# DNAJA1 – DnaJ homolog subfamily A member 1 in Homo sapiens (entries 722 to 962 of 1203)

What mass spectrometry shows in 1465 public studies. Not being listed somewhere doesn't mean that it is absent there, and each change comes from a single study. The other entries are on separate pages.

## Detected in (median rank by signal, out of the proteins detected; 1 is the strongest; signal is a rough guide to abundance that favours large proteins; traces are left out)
- 1411H cells: #1100 of 2100 (1 study)
- ileum: #1500 of 3500 (1 study)
- platelets: #1500 of 3500 (4 studies, 1200 to 2300)
- temporal cortex: #1700 of 4800 (2 studies, 1500 to 2000)
- neutrophils: #1400 of 3100 (4 studies, 1100 to 1800)
- cardiac microtissue: #1500 of 3300 (1 study)
- pancreatic islets: #1700 of 4700 (3 studies, 1100 to 2200)
- bone marrow stromal stem cells: #1500 of 3700 (1 study)
- terminal ileum: #1000 of 1500 (1 study)
- urine: #1200 of 2300 (1 study)
- skin-derived mast cells: #1600 of 4100 (1 study)
- OMM2.3 cells: #1500 of 3300 (1 study)
- colon: #1700 of 4400 (5 studies, 1100 to 2600)
- bone marrow plasma cells: #1800 of 4900 (2 studies, 950 to 2700)
- spleen: #1500 of 3200 (1 study)
- substantia nigra: #1800 of 4800 (3 studies, 840 to 2200)
- epidermal keratinocytes: #1400 of 2900 (3 studies, 810 to 1400)
- visceral adipose tissue: #1200 of 2300 (1 study)
- glomeruli: #1700 of 4000 (2 studies, 1200 to 2100)
- thyroid gland: #1700 of 4100 (2 studies, 1200 to 2200)
- medulla oblongata: #1400 of 2900 (1 study)
- adrenal medulla: #1300 of 2400 (1 study)
- cytotrophoblast progenitor cells: #1400 of 2900 (1 study)
- breast cell lines: #1300 of 2300 (1 study)
- lung adenocarcinoma cells: #2300 of 7100 (2 studies, 1900 to 2600)
- B cells: #1800 of 4400 (2 studies, 970 to 2600)
- jejunal mucosa: #2200 of 6400 (1 study)
- lymph node: #1200 of 2000 (1 study)
- jejunal enteroids: #2200 of 6700 (1 study)
- skin mast cells: #1500 of 2900 (1 study)
- ventricular zone: #1400 of 2600 (1 study)
- chorionic villi: #1100 of 1500 (1 study)
- gingival crevicular fluid (Homo sapiens with microbial community): #1400 of 2500 (1 study)
- iPSC-derived macrophages: #1800 of 4500 (4 studies, 1400 to 4200)
- sperm: #1400 of 2600 (9 studies, middle half 1000 to 1500)
- parietal cortex: #1700 of 3700 (1 study)
- umbilical cord blood: #1300 of 2200 (1 study)
- blood neutrophils: #1700 of 3800 (9 studies, middle half 1500 to 1800)
- prostate: #1900 of 4700 (2 studies, 1400 to 2400)
- left ventricle: #2000 of 5000 (5 studies, 1100 to 2500)
- chronic lymphocytic leukemia cells: #1700 of 3800 (3 studies, 1000 to 1900)
- esophageal epithelium: #1400 of 2500 (1 study)
- colon mucosa: #1700 of 3700 (4 studies, 1400 to 1900)
- bone marrow stromal cells: #1500 of 2800 (2 studies, 760 to 2200)
- esophagus: #1600 of 3400 (5 studies, 1200 to 1800)
- skeletal muscle: #1900 of 4700 (3 studies, 510 to 2600)
- UPMM2 cells: #1600 of 3000 (1 study)
- iPSC-derived cardioids: #1900 of 4600 (1 study)
- meninges: #1600 of 3100 (1 study)
- BJ fibroblasts: #1400 of 2500 (1 study)
- skeletal muscle myotubes: #1700 of 3400 (2 studies, 1200 to 2200)
- KCNR cells: #2700 of 8700 (1 study)
- pleura: #2200 of 5500 (1 study)
- interventricular septum: #2100 of 5400 (1 study)
- epithelium overlying fibroblastic foci: #1500 of 2500 (1 study)
- CD8+ T cell clones: #1600 of 2800 (1 study)
- pancreatic tumor stroma: #1300 of 1900 (1 study)
- thyroid: #1300 of 1900 (1 study)
- WI-38 cells: #1500 of 2500 (1 study)
- skin tumor: #2400 of 6500 (1 study)
- alveolar type 2 epithelial cells: #1500 of 2600 (1 study)
- occipital artery: #2000 of 4200 (1 study)
- HFF cells infected with parasites (Toxoplasma gondii with Homo sapiens): #1900 of 4000 (1 study)
- iris: #1600 of 2800 (1 study)
- temporal artery: #2000 of 4200 (1 study)
- transplanted colon organoids: #2100 of 4700 (1 study)
- sonicate fluid: #1600 of 2700 (1 study)
- blood platelets: #2000 of 4100 (1 study)
- macrophages: #1900 of 3900 (1 study)
- regulatory T cells: #1700 of 3100 (1 study)
- exocrine pancreas: #2400 of 5800 (2 studies, 2300 to 2500)
- olfactory mucosa: #1800 of 3300 (1 study)
- conventional CD4+ T cells: #1700 of 3000 (1 study)
- heart: #2100 of 4200 (1 study)
- right atrium: #2300 of 5200 (2 studies, 2100 to 2500)
- CD3+ T cells: #1800 of 3100 (1 study)
- RERF-LC-KJ cells: #1800 of 3300 (1 study)
- colorectal adenoma: #2400 of 5200 (2 studies, 2200 to 2500)
- pancreas: #1700 of 2600 (5 studies, 1200 to 2300)
- HBLAK cells: #1600 of 2400 (1 study)
- skin: #2000 of 3700 (7 studies, 1100 to 2600)
- aortic smooth muscle cells: #2400 of 5300 (1 study)
- nasal mucosa: #2100 of 4000 (1 study)
- colon goblet cells: #2800 of 6800 (1 study)
- femoral artery: #2000 of 3600 (1 study)
- myocardium: #1800 of 2800 (1 study)
- sputum: #1700 of 2600 (1 study)
- motor cortex: #1900 of 3000 (1 study)
- left atrium: #2600 of 5300 (1 study)
- fibroblasts (Homo sapiens with Murine respirovirus): #3100 of 7300 (1 study)
- hepatic progenitor cells: #2100 of 3400 (1 study)
- exocrine pancreas parenchyma: #2800 of 5900 (1 study)
- colon submucosa/wall: #2000 of 3000 (1 study)
- SCC-25 cells: #2100 of 3300 (1 study)
- right atrial appendage: #2400 of 3900 (1 study)
- hepatocyte-like cells: #2200 of 3300 (1 study)
- pancreatic stroma: #3100 of 5300 (1 study)
- carotid atherosclerotic plaque: #3100 of 4400 (1 study)

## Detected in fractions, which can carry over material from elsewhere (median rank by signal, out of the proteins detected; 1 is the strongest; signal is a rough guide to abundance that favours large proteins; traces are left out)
- HIPEC cells, extracellular vesicles: #57 of 2200 (1 study)
- HIPEC cells, extracellular vesicles (Homo sapiens with Human betaherpesvirus 5): #64 of 2300 (1 study)
- OMM2.5 cells, extracellular vesicles: #57 of 1600 (1 study)
- HEK293T cells, extracellular vesicles: #71 of 2300 (4 studies, 63 to 270)
- SHEP21N cells, membranes: #89 of 3200 (1 study)
- HEK293T cells, gel filtration complex fractions: #67 of 1500 (1 study)
- rhabdomyosarcoma cells, membranes: #130 of 4500 (1 study)
- K562 cells, lysosomal insoluble fraction: #150 of 3600 (1 study)
- LAPC-4 cells, extracellular vesicles: #230 of 5600 (1 study)
- BLaER1 cells, chromatin: #220 of 4800 (1 study)
- C-33 A cells, cytoplasm: #160 of 2300 (1 study)
- ARPE-19 cells, extracellular vesicles: #140 of 1700 (1 study)
- K562 cells, lysosomes: #220 of 3700 (1 study)
- HUVEC, extracellular vesicles (Homo sapiens with Zika virus): #99 of 660 (1 study)
- brain microvascular endothelial cells, extracellular vesicles: #170 of 1500 (1 study)
- MOLM-13 cells, mitochondria: #190 of 2100 (1 study)
- COLO 205 cells, extracellular vesicles: #200 of 2100 (1 study)
- H1299 cells, extracellular vesicles: #120 of 640 (1 study)
- HEK293 cells, polysome fractions 9-10: #260 of 2900 (1 study)
- brain microvascular endothelial cells, extracellular vesicles (Homo sapiens with Escherichia coli): #170 of 1200 (1 study)
- SK-MEL-147 cells, extracellular vesicles: #120 of 500 (1 study)
- A3.01 cells, extracellular vesicles: #140 of 770 (1 study)
- virions (Zaire ebolavirus with Homo sapiens): #300 of 3300 (1 study)
- KE-37 cells, centrosomes: #290 of 3000 (1 study)
- MDA-MB-231 cells, extracellular vesicles: #240 of 1900 (3 studies, 180 to 330)
- naive pluripotent stem cells, chromatin: #430 of 5600 (1 study)
- HEK293T cells, FUS droplets: #280 of 2400 (1 study)
- PANC-1 cells, extracellular vesicles: #290 of 2500 (1 study)
- Huh7 cells, polysomes: #200 of 1100 (1 study)
- 16HBE14o- cells, microvesicles: #390 of 3800 (1 study)
- C91/PL cells, virions (Homo sapiens with Human T-lymphotropic virus 1): #290 of 2100 (1 study)
- HEK293F cells, cytosol: #350 of 2900 (1 study)
- HCT116 cells, extracellular vesicles: #280 of 1800 (1 study)
- HEK293T cells, lysosomes: #340 of 2700 (1 study)
- Huh7 cells, cytoplasm: #490 of 5700 (1 study)
- MOLM-14 cells, extracellular vesicles: #350 of 2800 (1 study)
- SU-DHL-5 cells, chromatin: #390 of 3400 (1 study)
- iPSC-derived cortical neurons, insoluble fraction: #380 of 3200 (1 study)
- SW480 cells, extracellular vesicles: #310 of 2000 (1 study)
- NB-EBC1 cells, plasma membrane: #500 of 5000 (1 study)
- endothelial cells, extracellular vesicles: #230 of 1100 (1 study)
- virions (Human betaherpesvirus 5 with Homo sapiens): #340 of 2300 (2 studies, 250 to 420)
- HEK293 cells, nucleus: #250 of 1200 (1 study)
- Jurkat cells, extracellular vesicles: #470 of 4100 (2 studies, 190 to 740)
- apoptotic bodies, extracellular vesicles: #350 of 2200 (1 study)
- HEK293F cells, sucrose cushion pellet: #340 of 2000 (1 study)
- fetal cortex cerebroids, soluble ECM fraction: #400 of 2800 (1 study)
- MDA-MB-231 cells, nucleus: #520 of 4600 (1 study)
- myeloma cell lines, cell surface: #220 of 850 (1 study)
- HCT116 cells, membranes: #470 of 3800 (1 study)
- neuroblastoma xenograft, plasma membrane: #500 of 4300 (1 study)
- NCI-H358 cells in decellularized lung scaffold, extracellular matrix extract (Homo sapiens with Rattus norvegicus): #420 of 3000 (1 study)
- HEK293 cells, soluble fraction: #520 of 4300 (1 study)
- KM12L4a cells, culture medium: #420 of 2700 (1 study)
- metastatic melanoma tissue, extracellular vesicles: #620 of 6000 (1 study)
- HEK293 cells, polysome fractions 11-20: #380 of 2300 (1 study)
- HCT116 cells, mitochondria: #420 of 2700 (1 study)
- vascular smooth muscle cells, extracellular vesicles: #510 of 3900 (1 study)
- MCF10A cells, extracellular vesicles: #320 of 1500 (2 studies, 35 to 610)
- myoblasts, membranes: #460 of 3000 (1 study)
- HEK293F cells, cytoplasm: #650 of 5700 (1 study)
- KBM-7 cells, chromatin: #490 of 3200 (1 study)
- HEK293 cells, nucleoplasm: #550 of 4000 (1 study)
- ARH-77 cells, cell surface: #440 of 2500 (1 study)
- OE21 cells, culture medium: #310 of 1200 (1 study)
- Caco-2 cells, extracellular vesicles: #360 of 1700 (1 study)
- NBL-S cells, plasma membrane: #620 of 4800 (1 study)
- Kelly cells, plasma membrane: #530 of 3400 (1 study)
- HEK293 cells, Sarkosyl-soluble fraction: #530 of 3300 (1 study)
- NGP cells, plasma membrane: #680 of 5500 (1 study)
- HCT116 cells, cytoplasm: #500 of 3000 (2 studies, 480 to 530)
- AC16 cells, extracellular vesicles: #420 of 2000 (1 study)
- SH-SY5Y cells, extracellular neuromelanin-like granules: #400 of 1900 (1 study)
- HEK293 cells, cytosol: #550 of 3500 (1 study)
- engineered vascular tissue, ECM-enriched extract (guanidine): #830 of 7800 (1 study)
- BEAS-2B cells, cytoplasm: #580 of 3800 (1 study)
- fibroblasts, organelles (Homo sapiens with Murine respirovirus): #780 of 6700 (1 study)
- seminal plasma, extracellular vesicles: #460 of 2200 (1 study)
- foreskin fibroblasts, cytoplasm: #750 of 5900 (1 study)
- KOPN-8 cells, cell surface: #450 of 2100 (1 study)
- kidney organoids, extracellular matrix: #580 of 3500 (1 study)
- HEK293T cells, culture medium: #390 of 1600 (1 study)
- MHCCLM3 cells, extracellular vesicles: #380 of 1500 (1 study)
- fibroblasts, cytosol: #770 of 6100 (1 study)
- MIA PaCa-2 cells, membranes: #480 of 2300 (1 study)
- fibroblasts, cytosol (Homo sapiens with Murine respirovirus): #770 of 5900 (1 study)
- RPMI 8226 cells, cell surface: #580 of 3400 (1 study)
- Expi293F cells, extracellular vesicles: #540 of 2900 (1 study)
- HEK293 cells, exported nanoparticle-condensate complexes: #510 of 2500 (1 study)
- RPE1 cells, chromatin: #700 of 4600 (1 study)
- brain microvascular endothelial cells, culture medium: #420 of 1700 (1 study)
- kidney organoids, cellular fraction: #670 of 4100 (1 study)
- AGS cells, extracellular vesicles (Homo sapiens with Helicobacter pylori): #420 of 1600 (1 study)
- angular gyrus, Sarkosyl-soluble fraction: #660 of 4000 (1 study)
- MCF-7 cells, extracellular vesicles: #490 of 2100 (1 study)
- iPSC-derived astrocytes, extracellular vesicles (Homo sapiens with JC polyomavirus): #640 of 3600 (1 study)
- MHCC97L cells, extracellular vesicles: #410 of 1500 (1 study)
- LNCaP cells, extracellular vesicles: #670 of 3800 (1 study)
- MRC-5 cells, membranes: #570 of 2800 (1 study)
- U2OS cells, microtubule-enriched residue: #580 of 2800 (1 study)
- MDS-L cells, nucleus: #540 of 2400 (1 study)
- MDA-MB-231 cells, membranes: #720 of 4300 (1 study)
- SH-SY5Y cells, plasma membrane: #750 of 4600 (1 study)
- 16HBE14o- cells, microvesicles (Homo sapiens with Mycobacteroides abscessus): #740 of 4500 (1 study)
- KG-1a cells, SMA-resistant membranes: #570 of 2700 (1 study)
- MIHA cells, extracellular vesicles: #470 of 1800 (1 study)
- AGS cells, extracellular vesicles: #420 of 1400 (1 study)
- L363 cells, cell surface: #610 of 3000 (1 study)
- HCT116 cells, nucleus: #630 of 3100 (4 studies, 420 to 1200)
- BEAS-2B cells, nucleus: #680 of 3600 (1 study)
- HEK293T cells, microsomes: #910 of 6400 (1 study)
- cerebral cortex, microvessels: #890 of 6100 (1 study)
- U2OS cells, nucleus: #640 of 3100 (1 study)
- P493-6 cells, membranes: #600 of 2700 (1 study)
- SUP-B15 cells, cell surface: #560 of 2300 (1 study)
- iPSC-derived astrocytes, extracellular vesicles: #720 of 3600 (1 study)
- RS4;11 cells, cell surface: #620 of 2600 (1 study)
- brain white matter, myelin: #810 of 4600 (1 study)
- pancreatic cancer cell lines, culture medium: #780 of 4100 (1 study)
- HT-29 cells, extracellular vesicles: #590 of 2300 (1 study)
- LoVo cells, extracellular vesicles: #540 of 2000 (1 study)
- BV-173 cells, cell surface: #620 of 2500 (1 study)
- glioblastoma cells, mitochondria-associated membranes: #1100 of 7500 (1 study)
- fibroblasts, organelles: #1000 of 6700 (1 study)
- AMO-1 cells, cell surface: #650 of 2600 (1 study)
- EBV B lymphoblastoid cells, cell surface: #660 of 2700 (1 study)
- SEM cells, cell surface: #620 of 2400 (1 study)
- K562 cells, NP-40-soluble fraction: #940 of 5400 (1 study)
- MIA PaCa-2 cells, culture medium: #650 of 2500 (1 study)
- WI-26 fibroblasts, culture medium: #580 of 2000 (1 study)
- pancreatic cancer cell lines, cell surface: #780 of 3600 (1 study)
- IMR-5 cells, plasma membrane: #880 of 4500 (1 study)
- T128 cells, cell surface: #690 of 2800 (1 study)
- iPSC-derived motor neurons, synaptosomes: #800 of 3300 (1 study)
- TOM-1 cells, cell surface: #660 of 2300 (1 study)
- engineered vascular tissue, soluble extract: #1300 of 8100 (1 study)
- HEK293T cells, REEP5-positive ER membrane vesicles: #860 of 3700 (1 study)
- MDA-MB-231 cells, cytosol: #940 of 4200 (1 study)
- BEL-1 cells, cell surface: #690 of 2300 (1 study)
- lung cancer cell lines, culture medium: #930 of 4100 (1 study)
- amniotic fluid, extracellular vesicles: #860 of 3400 (1 study)
- HEK293F cells, nucleus: #1100 of 5100 (1 study)
- HEK293 cells, mitochondria: #1100 of 5100 (4 studies, 710 to 1700)